## CMT3, DNA (cytosine-5)-methyltransferase CMT3, Arabidopsis thaliana

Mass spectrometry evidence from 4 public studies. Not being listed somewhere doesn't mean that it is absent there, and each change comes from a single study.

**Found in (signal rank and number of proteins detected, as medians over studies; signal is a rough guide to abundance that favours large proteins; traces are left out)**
  embryo; #700 of 1900 (1 study)
  cultured cells; #2100 of 3500 (1 study)
  seedling; #4000 of 5800 (1 study)

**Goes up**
  phosphate vs phosphate-starved [Arabidopsis thaliana suspension cell cultures]: 2.1-fold (n=4)
  phosphite vs phosphate-starved [Arabidopsis thaliana suspension cell cultures]: 2-fold (n=4)

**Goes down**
  light-grown vs dark-grown [Arabidopsis thaliana cell suspension cultures]: 1.8-fold (n=4)